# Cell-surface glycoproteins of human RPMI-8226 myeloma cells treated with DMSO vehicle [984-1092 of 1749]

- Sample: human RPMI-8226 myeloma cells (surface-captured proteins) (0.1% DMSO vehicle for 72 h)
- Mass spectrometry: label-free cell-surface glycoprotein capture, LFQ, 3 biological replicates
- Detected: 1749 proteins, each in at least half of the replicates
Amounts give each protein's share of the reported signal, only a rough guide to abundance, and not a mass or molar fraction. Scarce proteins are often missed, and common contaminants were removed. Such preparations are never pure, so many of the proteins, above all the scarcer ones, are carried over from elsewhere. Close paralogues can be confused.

984. Myosin regulatory light chain 12A (MYL12A/MYL12B) [97 ppm]
985. Signal peptidase complex subunit 3 (SPCS3) [97 ppm, known location: endoplasmic reticulum]
986. Small ribosomal subunit protein mS34 (MRPS34) [97 ppm, known location: mitochondrion]
987. Small ribosomal subunit protein uS5m (MRPS5) [96 ppm, known location: mitochondrion]
988. Interleukin-6 receptor subunit beta (IL6ST) [96 ppm, known location: cell membrane and secreted]
989. Protein flightless-1 homolog (FLII) [96 ppm, known location: nucleus and cytoplasm]
990. Long-chain-fatty-acid--CoA ligase 4 (ACSL4) [96 ppm, known location: mitochondrion and peroxisome]
991. Galactokinase (GALK1) [95 ppm]
992. Partitioning defective 3 homolog B (PARD3B) [95 ppm, known location: endomembrane system and cell junction]
993. Thioredoxin-like protein 1 (TXNL1) [95 ppm, known location: cytoplasm and nucleus]
994. Palmitoyltransferase ZDHHC5 (ZDHHC5) [95 ppm, known location: cell membrane and synapse]
995. Casein kinase II subunit alpha (CSNK2A1/CSNK2A3) [95 ppm, known location: nucleus]
996. Sodium/potassium-transporting ATPase subunit beta-1 (ATP1B1) [94 ppm, known location: cell membrane and apical cell membrane]
997. RAS protein activator like-3 (RASAL3) [94 ppm, known location: cytoplasm and cell cortex]
998. Lysosome-associated membrane glycoprotein 1 (LAMP1) [94 ppm, known location: lysosome and endosome membrane]
999. Unconventional myosin-Id (MYO1D) [94 ppm, known location: cytoplasm and perikaryon]
1000. Cysteine and histidine-rich domain-containing protein 1 (CHORDC1) [94 ppm]
1001. Polypeptide N-acetylgalactosaminyltransferase 1 (GALNT1) [94 ppm, known location: Golgi and secreted]
1002. DNA topoisomerase 2-beta (TOP2B) [94 ppm, known location: nucleus and nucleolus]
1003. Lipid scramblase CLPTM1L (CLPTM1L) [93 ppm, known location: endoplasmic reticulum]
1004. ATP-dependent DNA helicase Q1 (RECQL) [93 ppm, known location: nucleus]
1005. Signal recognition particle subunit SRP54 (SRP54) [93 ppm, known location: nucleus and cytoplasm]
1006. Endoplasmic reticulum mannosyl-oligosaccharide 1,2-alpha-mannosidase (MAN1B1) [93 ppm, known location: endoplasmic reticulum]
1007. Heat shock 70 kDa protein 4 (HSPA4) [93 ppm, known location: cytoplasm]
1008. Atypical kinase COQ8A, mitochondrial (COQ8A) [93 ppm, known location: mitochondrion]
1009. U5 small nuclear ribonucleoprotein 40 kDa protein (SNRNP40) [93 ppm, known location: nucleus]
1010. L-xylulose reductase (DCXR) [93 ppm, known location: membrane]
1011. Arginine and glutamate-rich protein 1 (ARGLU1) [93 ppm, known location: nucleus and chromosome]
1012. Nuclear pore complex protein Nup153 (NUP153) [93 ppm, known location: nucleus and nuclear pore complex]
1013. Leucine-rich repeat flightless-interacting protein 1 (LRRFIP1) [92 ppm, known location: nucleus and cytoplasm]
1014. Heterogeneous nuclear ribonucleoprotein H3 (HNRNPH3) [92 ppm, known location: nucleus]
1015. Putative divalent cation/proton antiporter TMEM165 (TMEM165) [91 ppm, known location: Golgi]
1016. Proteasome subunit alpha type-6 (PSMA6) [91 ppm, known location: cytoplasm and nucleus]
1017. 26S proteasome non-ATPase regulatory subunit 14 (PSMD14) [91 ppm]
1018. Cleavage and polyadenylation specificity factor subunit 3 (CPSF3) [91 ppm, known location: nucleus]
1019. Protein LYRIC (MTDH) [90 ppm, known location: endoplasmic reticulum and nucleus]
1020. Zinc transporter ZIP6 (SLC39A6) [90 ppm, known location: cell membrane and cell projection]
1021. Unconventional myosin-Ic (MYO1C) [90 ppm, known location: cytoplasm and nucleus]
1022. Tyrosine-protein phosphatase non-receptor type 1 (PTPN1) [90 ppm, known location: endoplasmic reticulum]
1023. Activity-dependent neuroprotector homeobox protein (ADNP) [89 ppm, known location: nucleus and chromosome]
1024. Small ribosomal subunit protein uS2m (MRPS2) [89 ppm, known location: mitochondrion]
1025. RNA-binding protein 15 (RBM15) [88 ppm, known location: nucleus and nucleoplasm]
1026. SAFB-like transcription modulator (SLTM) [88 ppm, known location: nucleus]
1027. Tapasin (TAPBP) [88 ppm, known location: endoplasmic reticulum]
1028. Guanine nucleotide-exchange factor SEC12 (PREB) [87 ppm, known location: endoplasmic reticulum and nucleus]
1029. Large ribosomal subunit protein eL29 (RPL29) [87 ppm, known location: cytoplasm]
1030. Ras-related protein Rap-2b (RAP2B/RAP2A) [87 ppm, known location: recycling endosome membrane]
1031. Mixed lineage kinase domain-like protein (MLKL) [86 ppm, known location: cytoplasm and cell membrane]
1032. Mediator of DNA damage checkpoint protein 1 (MDC1) [86 ppm, known location: nucleus and chromosome]
1033. Small ribosomal subunit protein bS16m (MRPS16) [86 ppm, known location: mitochondrion]
1034. Splicing factor 1 (SF1) [86 ppm, known location: nucleus]
1035. Acylglycerol kinase, mitochondrial (AGK) [86 ppm, known location: mitochondrion]
1036. Acidic fibroblast growth factor intracellular-binding protein (FIBP) [85 ppm, known location: nucleus and endomembrane system]
1037. Adenylate kinase 2, mitochondrial (AK2) [85 ppm, known location: mitochondrion]
1038. Syntaxin-4 (STX4) [85 ppm, known location: cell membrane and cell projection]
1039. Tyrosine-protein phosphatase non-receptor type substrate 1 (SIRPA) [85 ppm, known location: membrane]
1040. Probable ATP-dependent RNA helicase DDX6 (DDX6) [85 ppm, known location: cytoplasm and p-body]
1041. Replication factor C subunit 2 (RFC2) [85 ppm, known location: nucleus]
1042. Reticulon-4 receptor-like 2 (RTN4RL2) [85 ppm, known location: cell membrane and membrane raft]
1043. GRIP1-associated protein 1 (GRIPAP1) [84 ppm, known location: early endosome membrane and recycling endosome membrane]
1044. S-phase kinase-associated protein 1 (SKP1) [84 ppm]
1045. Beta-hexosaminidase subunit beta (HEXB) [84 ppm, known location: lysosome and cytoplasmic vesicle]
1046. Importin subunit alpha-5 (KPNA1) [84 ppm, known location: cytoplasm and nucleus]
1047. Estradiol 17-beta-dehydrogenase 11 (HSD17B11) [84 ppm, known location: endoplasmic reticulum and lipid droplet]
1048. Protein-L-isoaspartate(D-aspartate) O-methyltransferase (PCMT1) [84 ppm, known location: cytoplasm and cytosol]
1049. Zinc finger protein 10 (ZNF10) [83 ppm, known location: nucleus]
1050. Mitochondrial Rho GTPase 2 (RHOT2) [83 ppm, known location: mitochondrion]
1051. Ubiquitin carboxyl-terminal hydrolase isozyme L5 (UCHL5) [83 ppm, known location: cytoplasm and nucleus]
1052. cAMP-dependent protein kinase type II-alpha regulatory subunit (PRKAR2A) [83 ppm, known location: cytoplasm and cell membrane]
1053. Caprin-1 (CAPRIN1) [82 ppm, known location: cytoplasm and cytoplasmic ribonucleoprotein granule]
1054. Heat shock 70 kDa protein 13 (HSPA13) [82 ppm, known location: microsome and endoplasmic reticulum]
1055. NPC intracellular cholesterol transporter 1 (NPC1) [82 ppm, known location: late endosome membrane and lysosome]
1056. Eukaryotic translation initiation factor 2 subunit 1 (EIF2S1) [82 ppm, known location: cytoplasm and stress granule]
1057. Small ribosomal subunit protein uS7 (RPS5) [82 ppm, known location: cytoplasm and nucleus]
1058. WD repeat-containing protein 5 (WDR5) [82 ppm, known location: nucleus]
1059. Thioredoxin-related transmembrane protein 4 (TMX4) [81 ppm, known location: nucleus and endoplasmic reticulum]
1060. HIRA-interacting protein 3 (HIRIP3) [81 ppm, known location: nucleus]
1061. Endoplasmic reticulum membrane protein complex subunit 7 (EMC7) [81 ppm, known location: endoplasmic reticulum]
1062. NADH-cytochrome b5 reductase 1 (CYB5R1) [81 ppm, known location: membrane]
1063. Bromodomain-containing protein 4 (BRD4) [81 ppm, known location: nucleus and chromosome]
1064. Testin (TES) [81 ppm, known location: cytoplasm and cell junction]
1065. Large ribosomal subunit protein bL21m (MRPL21) [81 ppm, known location: mitochondrion]
1066. Signal transducer and activator of transcription 1-alpha/beta (STAT1) [81 ppm, known location: cytoplasm and nucleus]
1067. CD276 antigen (CD276) [81 ppm, known location: membrane]
1068. NADPH--cytochrome P450 reductase (POR) [81 ppm, known location: endoplasmic reticulum]
1069. Ras-related protein Rab-35 (RAB35) [80 ppm, known location: cell membrane and membrane]
1070. Rho-related GTP-binding protein RhoG (RHOG) [80 ppm, known location: cell membrane]
1071. Drebrin-like protein (DBNL) [80 ppm, known location: cytoplasm and cytoskeleton]
1072. Protein transport protein Sec24C (SEC24C) [80 ppm, known location: cytoplasmic vesicle and copii-coated vesicle membrane]
1073. Erlin-1 (ERLIN1) [80 ppm, known location: endoplasmic reticulum]
1074. Dipeptidyl peptidase 1 (CTSC) [80 ppm, known location: lysosome]
1075. Phosphoribosylformylglycinamidine synthase (PFAS) [79 ppm, known location: cytoplasm]
1076. Vacuolar protein sorting-associated protein 26A (VPS26A) [79 ppm, known location: cytoplasm and endosome membrane]
1077. Nectin-1 (NECTIN1) [79 ppm, known location: cell membrane and cell junction]
1078. Small ribosomal subunit protein eS10 (RPS10/RPS10P5) [79 ppm, known location: cytoplasm and nucleus]
1079. 7-dehydrocholesterol reductase (DHCR7) [79 ppm, known location: endoplasmic reticulum]
1080. ATP synthase peripheral stalk subunit b, mitochondrial (ATP5PB) [79 ppm, known location: mitochondrion]
1081. Sideroflexin-1 (SFXN1) [78 ppm, known location: mitochondrion]
1082. Large ribosomal subunit protein mL44 (MRPL44) [78 ppm, known location: mitochondrion]
1083. Symplekin (SYMPK) [78 ppm, known location: cytoplasm and cytoskeleton]
1084. Small ribosomal subunit protein mS23 (MRPS23) [78 ppm, known location: mitochondrion]
1085. Histone H2A.V (H2AZ2/H2AZ1) [77 ppm, known location: nucleus and chromosome]
1086. ATP-dependent RNA helicase SUPV3L1, mitochondrial (SUPV3L1) [77 ppm, known location: nucleus and mitochondrion]
1087. 45 kDa calcium-binding protein (SDF4) [77 ppm, known location: Golgi and cytoplasm]
1088. ADP-ribosylation factor GTPase-activating protein 2 (ARFGAP2) [77 ppm, known location: cytoplasm and Golgi]
1089. Lymphocyte-specific protein 1 (LSP1) [76 ppm, known location: cell membrane]
1090. Melanoma-associated antigen C1 (MAGEC1) [76 ppm, known location: cytoplasm]
1091. Actin-related protein 2/3 complex subunit 1B (ARPC1B) [76 ppm, known location: cytoplasm and cytoskeleton]
1092. Proteasome subunit beta type-8 (PSMB8) [76 ppm, known location: cytoplasm and nucleus]